Title: plk-2 Serine/threonine-protein kinase plk-2 in Caenorhabditis elegans [Q9N2L7]

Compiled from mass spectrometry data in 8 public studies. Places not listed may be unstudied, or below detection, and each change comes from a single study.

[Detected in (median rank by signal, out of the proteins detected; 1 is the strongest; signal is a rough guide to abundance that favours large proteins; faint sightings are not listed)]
* gonad  rank 1200 of 2500 (1 study)
* young adult  rank 2100 of 5400 (1 study)
* whole body  rank 2900 of 5800 (2 studies, 2200 to 3600)
* whole animal  rank 3000 of 5500 (2 studies, 2500 to 3400)
* L4 larva  rank 3900 of 6000 (1 study)

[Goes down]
* insoluble protein aggregates from Caenorhabditis elegans; day 6 vs day 0, wild type: 9.8x (n=3)

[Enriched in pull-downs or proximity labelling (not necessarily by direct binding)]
* TurboID proximity-labelling pull-downs from adult Caenorhabditis elegans; TurboID::NPP-14 pull-down vs TurboID::PIE-1 3'UTR control: 2.2x (n=3)